Gallus gallus AKT1, RAC-alpha serine/threonine-protein kinase

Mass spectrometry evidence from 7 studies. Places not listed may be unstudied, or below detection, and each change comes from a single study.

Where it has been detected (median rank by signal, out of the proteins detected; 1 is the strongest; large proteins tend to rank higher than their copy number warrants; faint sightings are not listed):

  chondrogenic micromass culture [rank 1300 of 5900 (1 study)]
  midbrain [rank 1400 of 5800 (1 study)]
  embryonic fibroblasts [rank 1400 of 2300 (1 study)]
  bursa of Fabricius (Gallus gallus with Reticuloendotheliosis virus) [rank 2400 of 5600 (1 study)]
  DT40 cells [rank 2700 of 6100 (1 study)]
  brain [rank 2700 of 6300 (1 study)]
  liver [rank 3100 of 5300 (1 study)]